# Nat8 (N-acetyltransferase 8), Mus musculus [Q9JIY7]

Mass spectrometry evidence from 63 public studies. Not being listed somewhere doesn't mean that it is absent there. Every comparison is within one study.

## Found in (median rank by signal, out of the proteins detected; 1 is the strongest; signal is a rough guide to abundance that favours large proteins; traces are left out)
• kidney tubules — #720 of 6100 (2 studies, 680 to 760)
• kidney — #1100 of 5800 (18 studies, middle half 750 to 1600)
• liver — #2400 of 5700 (33 studies, middle half 1700 to 2800)
• kidney glomerulus — #3000 of 8800 (1 study)
• jejunum — #2800 of 7600 (2 studies, 1700 to 4000)
• intestine — #2600 of 6200 (2 studies, 2500 to 2800)
• small intestine epithelium — #2600 of 4900 (1 study)
• astrocytes — #3700 of 6100 (1 study)
• testis — #4400 of 8400 (1 study)
• pancreas — #4400 of 7400 (2 studies, 3800 to 5000)
• small intestine — #4400 of 6900 (1 study)

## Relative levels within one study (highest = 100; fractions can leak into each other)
• kidney 100, liver 39, brain 14
• kidney 100, liver 30, brain 23
• kidney 100

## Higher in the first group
• kidney of C57BL/6J mice; 4 weeks vs 1 week of age: 8.3× (n=10)
• liver of mice fed a choline-deficient, L-amino acid-defined, high-fat diet; Cideb ASO vs control ASO, both on CDAHFD: 1.6× (n=6)
• liver of male C57BL/6 mice; NPLC0393 vs no NPLC0393, both with CCl4: 1.7× (n=3)
• small intestinal crypts of young mice; dietary restriction vs ad libitum feeding: 2.3× (n=4)

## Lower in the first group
• kidney of adult mice; unilateral ureteral obstruction vs sham operation: 34× (n=5)
• mitochondria isolated from liver of adult C3H/HeJ mice; DEN-induced tumor vs saline-treated liver: 8.6× (n=8)
• mitochondria isolated from liver of adult C3H/HeJ mice; DEN-induced tumor vs nontumor tissue of DEN-treated mice: 5.4× (n=9)
• liver of BALB/c nude mice; SEKI melanoma xenograft cachexia vs tumour-free controls, males: 2.5× (n=2)
• liver of mice; CDAHFD vs regular chow: 1.6× (n=6)
• liver of male C57BL/6 mice; CCl4 vs olive oil control: 1.7× (n=3)
• liver tissue of adult male C57BL/6N mice on a high-fat diet vs liver tissue of adult male C57BL/6N mice on a chow diet; high-fat diet vs chow diet, both vehicle-treated: 3.9× (n=3)
• liver of mice; advanced NASH (fibrotic) vs normal: 2× (n=8)
• liver of mice; liver-specific Lonp1 knockout vs wild type: quantified only in wild type (n=3)
• liver of male C57BL/6J mice; cold (5 °C) vs thermoneutral (30 °C), 3 weeks: 1.7× (n=8)
• liver of adult male CD2F1 mice; C26 tumour-bearing cachexia vs PBS control, both vehicle-treated: 2× (n=4)
• liver of mice; high-fat diet vs normal chow diet: 3.8× (n=8)

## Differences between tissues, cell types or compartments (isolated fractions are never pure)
• Mus musculus; villi vs crypts, both pair-fed: quantified only in Villi pair-fed (n=7)
• Mus musculus; kidney vs brain: 6.9× higher (n=2)
• Mus musculus; kidney vs brain: 4.3× higher (n=2)
• Mus musculus nuclear extract; kidney vs liver, ZT4: quantified only in Kidney ZT4 (n=3)
• Mus musculus nuclear extract; kidney vs liver, ZT10: quantified only in Kidney ZT10 (n=3)
• Mus musculus; liver vs brain: 1.3× higher (n=2)